# Canis lupus RAB5C, Ras-related protein Rab-5C

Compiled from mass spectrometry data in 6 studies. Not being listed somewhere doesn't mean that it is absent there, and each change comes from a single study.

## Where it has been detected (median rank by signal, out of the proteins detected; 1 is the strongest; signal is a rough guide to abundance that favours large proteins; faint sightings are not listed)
mammary tumor [rank 380 of 2000 (1 study)]

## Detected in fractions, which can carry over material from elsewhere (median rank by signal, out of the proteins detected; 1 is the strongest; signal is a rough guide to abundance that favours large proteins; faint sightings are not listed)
dog uterine stromal cells, extracellular vesicles [rank 150 of 2200 (1 study)]
MDCK cells, extracellular vesicles [rank 180 of 680 (2 studies, 120 to 240)]
ileum, mucus [rank 560 of 3100 (1 study)]
distal colon, mucus [rank 610 of 3600 (1 study)]
duodenum, mucus [rank 630 of 3300 (1 study)]
proximal colon, mucus [rank 630 of 3200 (1 study)]
jejunum, mucus [rank 680 of 3500 (1 study)]

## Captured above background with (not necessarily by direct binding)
claudin 15 pull-down vs GFP alone — anti-GFP pull-downs from MDCK-C7 cells expressing tagged human claudins or GFP — 2.5× (n=4)
claudin 18.1 pull-down vs GFP alone — anti-GFP pull-downs from MDCK-C7 cells expressing tagged human claudins or GFP — 2.8× (n=4)